Title: Rattus norvegicus Ccdc12 (Coiled-coil domain containing 12)

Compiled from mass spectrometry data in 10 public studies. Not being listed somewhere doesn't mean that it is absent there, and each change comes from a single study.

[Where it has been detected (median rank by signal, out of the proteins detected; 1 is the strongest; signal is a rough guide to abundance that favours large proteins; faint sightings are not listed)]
- INS-1 cells | rank 2000 of 5000 (1 study)
- atrial cardiomyocytes | rank 2400 of 4400 (1 study)
- heart primordium | rank 3100 of 7200 (1 study)
- primitive heart tube | rank 3400 of 7100 (1 study)
- glomerulus | rank 3400 of 6200 (1 study)
- nucleus accumbens | rank 2900 of 4600 (1 study)
- neurointermediate lobe of pituitary | rank 4100 of 6800 (1 study)
- INS-1E cells | rank 5400 of 10000 (1 study)
- bone marrow mesenchymal stromal cells | rank 4700 of 7300 (1 study)
- heart | rank 4700 of 6700 (1 study)

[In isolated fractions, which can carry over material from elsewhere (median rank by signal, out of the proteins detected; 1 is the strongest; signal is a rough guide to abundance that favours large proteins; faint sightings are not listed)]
- INS-1E cells, nucleus | rank 2800 of 9300 (1 study)

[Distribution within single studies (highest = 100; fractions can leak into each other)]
- fractions of INS-1E cells: nucleus 100, membranes 38, whole 29, cytoplasm 24

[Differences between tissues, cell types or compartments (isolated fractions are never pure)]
- defect callus with scaffold vs contralateral bone, diabetic rats, 21 days — femoral bone tissue of rats — 1.9-fold higher (n=4)
- cytoplasm vs total lysate — Rattus norvegicus INS-1E cells — 1.8-fold lower (n=3)
- nucleus vs total lysate — Rattus norvegicus INS-1E cells — 3.1-fold higher (n=3)